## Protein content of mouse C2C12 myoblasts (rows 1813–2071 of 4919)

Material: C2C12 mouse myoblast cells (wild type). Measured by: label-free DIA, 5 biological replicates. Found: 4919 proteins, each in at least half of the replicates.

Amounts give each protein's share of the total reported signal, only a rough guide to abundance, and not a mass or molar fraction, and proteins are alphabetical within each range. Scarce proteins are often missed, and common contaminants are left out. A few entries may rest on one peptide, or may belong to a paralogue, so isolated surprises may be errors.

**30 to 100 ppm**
Aamp; Abcg2; Acsl1; Actr10; Ada; Adck5; Adi1; Adissp; Ado; Aldh3b1; Ankh; Ano6; Ap1s1; App; Appl1; Arhgap10; Arhgap17; Arhgef1; Arid1a; Atl3.
Atp6v1f; Auh; Axl; Babam1; Bag2; Baz1b; Bcap31; Bcas2; Bid; Carm1; Cavin3; Ccdc47; Cdc16; Cdc34; Cdipt; Cebpz; Cep170; Cherp; Chmp5; Cisd3.
Ckap5; Clip2; Coa3; Coasy; Col4a2; Cpox; Cpsf7; Cryzl1; Csk; Csnk2a2; Cst3; Cstf1; Ctnnbl1; Cul2; Cul5; Cyb5r1; Dag1; Dcaf8; Dclk1; Dcp1a.
Ddi2; Ddx18; Dhrs4; Dhx30; Dnaja3; Dnajb4; Dnajc1; Dnajc13; Dtymk; Eif2b2; Elp2; Eml1; Entpd5; Ergic3; F8; Fam136a; Fam177a1; Fam50a; Fbxo4; Fkbp8.
Fnta; Fryl; Ftsj3; Fxn; Galk2; Galm; Get4; Git1; Gltp; Gmppb; Gnl3; Golgb1; Grm5; Gtf2b; Gtpbp1; Gyg1; Hccs; Herc4; Hibch; Hip1.
Hsd17b8; Hsdl2; Ilkap; Inpp1; Ipo11; Kif1b; Klhl30; Lamtor1; Lancl1; Ldlr; Lrrc20; Lrrfip1; Lsg1; Lsm8; Magea13; Maged2; Map1s; Map3k20; Mat2b; Metap1.
Mettl1; Mfn2; Mgp; Micu1; Mms19; Mrc2; Mrpl15; Mrpl21; Mrpl39; Mrpl45; Mrpl46; Msln; Mt2; Mthfd2; Mustn1; Mvk; Mycbp; Myo1e; Myo5a; Naa20.
Ndrg3; Ndufb9; Ndufs8; Nefl; Nfs1; Nid1; Nip7; Nnt; Nob1; Nploc4; Nt5c; Nudcd3; Nudt16; Nudt4; Nufip2; Nup43; Nup85; Nup88; Osbp; Otud4.
Oxa1l; Oxr1; Pak1ip1; Palld; Pbk; Pc; Pcyox1; Pdgfrb; Pdhx; Pecr; Pex5; Pigs; Pin4; Plgrkt; Plscr1; Pmvk; Pnn; Polr2c; Ppat; Ppih.
Ppme1; Ppp3r1; Ppp4c; Ppp5c; Ppp6r3; Prmt3; Prps2; Psme4; Psmf1; Pwp1; Pym1; Rab3a; Rab5b; Rad21; Rad50; Rars2; Rela; Rfk; Rheb; Rhog.
Rhot1; Ric8a; Rpa3; Rps6ka4; Rraga; Rrp12; Rwdd1; Sccpdh; Sec16a; Sec23ip; Sec62; Sel1l; Serping1; Smarcc1; Sms; Snx27; Srp9; Srrm1; Stam2; Stx8.
Suclg2; Syap1; Tbc1d17; Thumpd1; Timm44; Tma7; Tmem109; Tmem14c; Tmem59; Tmem63a; Tomm34; Top2a; Tor3a; Tpp1; Trim35; Trmt2a; Tsfm; Tspan3; U2surp; Ube2j1.
Ubr5; Ubtf; Ugt1a6; Usp15; Usp47; Utp18; Vps18; Vps28; Washc4; Wasl; Wdr18; Wdr26; Wdr44; Wdr5; Wdr82; Wls; Ythdf3; Znf326; Zpr1.